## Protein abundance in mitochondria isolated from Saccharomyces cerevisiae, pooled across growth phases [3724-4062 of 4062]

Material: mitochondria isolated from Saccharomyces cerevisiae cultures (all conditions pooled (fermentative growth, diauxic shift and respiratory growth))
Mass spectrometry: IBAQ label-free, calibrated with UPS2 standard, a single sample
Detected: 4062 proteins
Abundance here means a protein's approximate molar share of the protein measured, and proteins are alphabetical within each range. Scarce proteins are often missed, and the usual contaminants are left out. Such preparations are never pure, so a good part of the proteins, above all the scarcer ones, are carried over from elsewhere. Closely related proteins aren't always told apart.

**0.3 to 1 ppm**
gene	protein_id
ALY1	P36117
ARO9	P38840
ATG13	Q06628
ATG19	P35193
CUS1	Q02554
CUS2	P53830
CWC2	Q12046
DSF2	P38213
EUC1	Q04461
FAP1	P53971
GYP1	Q08484
HDA1	P53973
KIP3	P53086
LOS1	P33418
MAL33	P38157
MSN2	P33748
MTW1	P39731
NMD2	P38798
NOC4	Q06512
NTH2	P35172
OCA6	Q12454
PEX28	P38848
POL3	P15436
PRP16	P15938
PRP2	P20095
PRP9	P19736
PUS7	Q08647
RAD2	P07276
RAD4	P14736
RAD54	P32863
RAM1	P22007
RIB2	Q12362
RKM1	Q08961
RME1	P32338
RTC6	O14464
SAP185	P40856
SGD1	Q06132
SIP1	P32578
SKG6	P32900
SNT1	P25357
SRB4	P32569
STE13	P33894
SUR1	P33300
SYO1	Q07395
TFA2	P36145
TFG1	P41895
TOS3	P43637
UBP8	P50102
ULS1	Q08562
VPS52	P39904
YML082W	Q04533
YML096W	Q04489
YNR066C	P53752
YNR068C	P53754
ZDS1	P50111

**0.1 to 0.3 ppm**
gene	protein_id
AFI1	Q99222
AFT1	P22149
AIM3	P38266
AIR2	Q12476
ALK2	P32789
ALT2	P52892
ANY1	Q03687
ARP1	P38696
ASH1	P34233
ATE1	P16639
ATG11	Q12527
ATG2	P53855
ATG9	Q12142
ATH1	P48016
BIK1	P11709
BLM10	P43583
BMT6	Q12291
BRE2	P43132
BRR2	P32639
CAF130	P53280
CCC2	P38995
CCH1	P50077
CCW14	O13547
CDC15	P27636
CDC16	P09798
CDC23	P16522
CDC5	P32562
CHL1	P22516
COG6	P53959
COG8	Q04632
CRT10	Q08226
CTF18	P49956
CTK1	Q03957
CTK2	P46962
CUE2	P36075
CUL3	P53202
CWC22	P53333
DAL2	P25335
DIN7	Q12086
DIP5	P53388
DSN1	P40568
DUR1,2	P32528
DYN3	Q04949
EAF5	P39995
EAF7	P53911
ECM18	Q04623
ECM2	P38241
ECM30	Q06673
ECM5	Q03214
ERG8	P24521
ESL2	P36168
ETP1	P38748
FCP1	Q03254
FRE1	P32791
FUI1	P38196
GCG1	P32656
GCN2	P15442
GCR1	P07261
GCR2	Q01722
GEA1	P47102
GFD2	P25370
GPB2	P39717
GPI1	P53306
GRS2	Q06817
HCM1	P25364
HDA3	Q06623
HFL1	P36142
HIT1	P46973
HOS4	P40480
HUL5	P53119
IDS2	P46958
INN1	P53901
INP1	Q03694
IRA1	P18963
IRA2	P19158
JHD2	P47156
JNM1	P36224
KIP2	P28743
LCP5	P40079
LEU3	P08638
MCH4	Q08268
MDM30	Q05930
MEC1	P38111
MET31	Q03081
MMS1	Q06211
MRE11	P32829
MSA2	P36157
MTR10	Q99189
MUS81	Q04149
NOP53	Q12080
NSE5	Q03718
NSI1	Q12457
NTG1	P31378
OCA4	P25366
OKP1	P53298
OPY2	Q06810
PAH1	P32567
PAP2	P53632
PCL6	P40038
PCL7	P40186
PDE1	P22434
PEX32	P38292
PEX6	P33760
PEX7	P39108
PHO89	P38361
PKH3	Q03306
POP1	P41812
PPM2	Q08282
PPQ1	P32945
PRP46	Q12417
PRP8	P33334
PST1	Q12355
PTK1	P36002
PTP3	P40048
PUT3	P25502
PXL1	P36166
RAD1	P06777
RAD14	P28519
RAD26	P40352
RAD30	Q04049
RAD5	P32849
RCH1	Q05131
RGD3	P38870
RIC1	P40395
RIF1	P29539
RIM13	Q03792
RIM8	P53179
RMT2	Q03305
RPB3	P16370
RRN11	Q04712
RRN6	P32786
RRN7	P40992
RRP6	Q12149
RTC4	P53850
RTR1	P40084
RTT101	P47050
SAF1	P38352
SAK1	P38990
SAS4	Q04003
SET2	P46995
SFL1	P20134
SHE2	P36068
SIA1	Q12212
SIC1	P38634
SKI7	Q08491
SKM1	Q12469
SLK19	Q08581
SND1	Q04007
SNT2	P53127
SNU56	Q03782
SPC105	P53148
SPT14	P32363
SRB8	P25648
SSK2	P53599
SSL2	Q00578
STB2	P46679
STB5	P38699
STB6	P36085
STE5	P32917
STE6	P12866
STU2	P46675
TAP42	Q04372
TDA1	Q03533
TDA9	Q04545
TEL2	P53038
TGL5	Q12043
THI20	Q08224
TRE1	Q08919
TRE2	Q08693
TRM2	P33753
TRS130	Q03660
TRS33	Q99394
TSR4	P25040
TUS1	Q06412
UBP10	P53874
UBP12	P39538
UFO1	Q04511
URC2	Q04411
URH1	Q04179
UTR1	P21373
VAC17	P25591
VHS1	Q03785
VHT1	P53241
VLD1	P40570
VPS8	P39702
WHI4	Q07655
WTM2	Q12206
XRS2	P33301
YAP6	Q03935
YBP2	P53169
YBR220C	P38318
YDL073W	Q07454
YDR018C	Q12185
YGR111W	P53265
YHL008C	P38750
YHR078W	P38799
YJL163C	P46996
YJR098C	P47139
YND1	P40009
YOL036W	Q08206
YOR389W	Q08912
YPL113C	Q02961
YPR022C	Q12139
YPS7	Q06325
YVH1	Q02256
ZDS2	P54786
ZRG8	P40021

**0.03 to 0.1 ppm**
gene	protein_id
APN2	P38207
ARG81	P05085
ARO10	Q06408
ARO80	Q04052
BCK1	Q01389
BIR1	P47134
BNR1	P40450
BUB3	P26449
CHS6	P40955
CLF1	Q12309
CNL1	Q06333
CST9	Q06032
CWC27	Q02770
DAM1	P53267
DPH2	P32461
DYN1	P36022
ECM22	Q05958
FET4	P40988
FIR1	P40020
FLP1	P03870
FUN26	P31381
GAC1	P28006
HRQ1	Q05549
IPT1	P38954
IQG1	Q12280
KEL3	Q08979
KSP1	P38691
LAS1	P36146
LGE1	Q02796
LYS14	P40971
MLH1	P38920
MMS21	P38632
MPH1	P40562
NCS6	P53088
NMA2	P53204
OAF3	P36023
PDR3	P33200
PRP39	P39682
PSK2	Q08217
PTR2	P32901
RAD53	P22216
RNH202	Q05635
SAD1	P43589
SCD5	P34758
SGS1	P35187
SHQ1	P40486
SHR5	P41912
SLX5	P32828
SPT10	P35208
SRB5	P32585
SSN2	P38931
STU1	P38198
SYT1	Q06836
TEL1	P38110
TEM1	P38987
TRK2	P28584
VIK1	Q12045
VIR1	P53185
YGK3	Q12222
YLR108C	Q12259
YLR278C	Q05854
YML119W	Q03208
YMR114C	Q04471
YPL229W	Q99395

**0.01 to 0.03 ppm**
gene_name	accession
APC1	P53886
GAL4	P04386
HOB2	Q06116
MAG2	Q06436
MNL2	Q12205
MNN14	P40355
RIM15	P43565
RTP1	Q12751
SLI15	P38283
VPS70	P47161
YEL025C	P39991
YJU2	P28320

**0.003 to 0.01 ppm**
gene	accession
ROG3	P43602